# AN C-terminal binding protein AN, Arabidopsis thaliana

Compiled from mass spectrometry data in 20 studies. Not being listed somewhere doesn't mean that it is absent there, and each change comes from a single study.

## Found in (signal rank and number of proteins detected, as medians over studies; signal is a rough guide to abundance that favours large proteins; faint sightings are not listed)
- whole plant; rank 3200 of 10000 (1 study)
- root; rank 3000 of 7600 (3 studies, 1500 to 5000)
- cultured cells; rank 2700 of 5100 (2 studies, 2000 to 3300)
- seedling; rank 3400 of 5800 (7 studies, 2600 to 4100)
- seed; rank 4200 of 7800 (1 study)
- shoot; rank 3900 of 6100 (2 studies, 3800 to 4100)

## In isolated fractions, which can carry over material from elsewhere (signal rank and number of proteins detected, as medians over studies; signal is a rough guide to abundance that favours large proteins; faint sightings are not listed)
- cultured cells, clathrin-coated vesicles; rank 360 of 3400 (1 study)

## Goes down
- roots of 11-day-old Arabidopsis thaliana seedlings | 10 mM KNO3 vs 1 mM KNO3, in anac mutant | 3.2-fold (n=3)
- Arabidopsis thaliana Col-0 plants | nitrogen starvation vs control with nitrogen | 3.3-fold (n=4)
- Arabidopsis thaliana plants | nitrogen starvation vs control with nitrogen, in atg5 knockout | 1.9-fold (n=4)

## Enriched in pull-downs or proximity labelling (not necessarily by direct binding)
- anti-GFP pull-downs from leaves of adult Arabidopsis thaliana plants inoculated with Pseudomonas syringae pv. tomato DC3000 hrcC- | YFP-RH3 pull-down vs untransformed control, Pst DC3000 hrcC- inoculated | quantified only in RH3 hrcC- (n=3)
- streptavidin pull-downs of biotinylated proteins from 4-day-old Arabidopsis thaliana seedlings | PNET1-TurboID pull-down vs wild type | 4-fold (n=2)
- streptavidin pull-downs from 10-day-old Arabidopsis thaliana seedlings | ACINUS-TurboID vs TurboID-YFP control | 2.8-fold (n=3)
- streptavidin pull-downs from 10-day-old Arabidopsis thaliana seedlings | PININ-TurboID vs TurboID-YFP control | 4.2-fold (n=3)
- streptavidin pull-downs from 10-day-old Arabidopsis thaliana seedlings | SR45-TurboID vs TurboID-YFP control | 3.7-fold (n=3)